# Oryza sativa Os05g0501300, NAD(P)H dehydrogenase (quinone) [Q0DGZ0]

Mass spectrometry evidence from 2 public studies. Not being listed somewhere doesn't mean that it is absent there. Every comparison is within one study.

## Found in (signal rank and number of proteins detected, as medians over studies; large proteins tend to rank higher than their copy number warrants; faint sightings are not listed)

  shoot: #1000 of 4300 (1 study)
  shoot (Oryza sativa with Rhizoctonia solani): #1100 of 4300 (1 study)
  seed: #1500 of 6000 (1 study)

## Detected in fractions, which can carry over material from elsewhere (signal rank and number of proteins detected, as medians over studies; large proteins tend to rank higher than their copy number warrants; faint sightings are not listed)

  shoot, extracellular vesicles: #740 of 3900 (1 study)
  shoot, extracellular vesicles (Oryza sativa with Rhizoctonia solani): #690 of 3300 (1 study)

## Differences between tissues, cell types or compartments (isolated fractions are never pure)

  Oryza sativa | seed vs leaf | 5.8× lower (n=3)